SLC10A7 (Sodium/bile acid cotransporter 7), Homo sapiens

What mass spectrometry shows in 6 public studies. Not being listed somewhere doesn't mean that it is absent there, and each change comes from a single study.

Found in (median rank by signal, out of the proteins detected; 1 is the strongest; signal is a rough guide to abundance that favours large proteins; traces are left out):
- LNCaP cells  no. 5500 of 8800 (1 study)
- PC-3 cells  no. 5800 of 9000 (1 study)
- NCI-H660 cells  no. 6500 of 9500 (1 study)

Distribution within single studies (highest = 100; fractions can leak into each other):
- HCC70 cells 100, HCC1937 cells 73, SK-BR-3 cells 66, HCC1187 cells 57, down to BT-549 cells 35
- HCC38 cells 100, T47D cells 93, HCC1419 cells 90, CAL-51 cells 56, down to SUM149PT cells 31
- BE-13 cells 100, TALL-104 cells 99, A3 cells 82, ALL-SIL cells 80, down to MHH-CALL-3 cells 29

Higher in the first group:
- compound T (48 h) vs DMSO [human LNCaP cells]: 1.7x (n=3)

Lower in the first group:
- squamous cell carcinoma vs adenocarcinoma [early-stage non-small cell lung cancer tumours]: 1.3x (n=32)
- large cell neuroendocrine carcinoma vs adenocarcinoma [early-stage non-small cell lung cancer tumours]: 1.5x (n=10)

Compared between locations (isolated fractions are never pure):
- membrane/organelle fraction vs cytosol, resting cells [Homo sapiens CD4+ T cells]: 5.1x higher (n=3)

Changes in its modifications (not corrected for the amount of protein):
- S279 phosphorylation (Q0GE19): okadaic acid vs untreated [human retinal pigment epithelial cells]: 1.4x lower (n=3)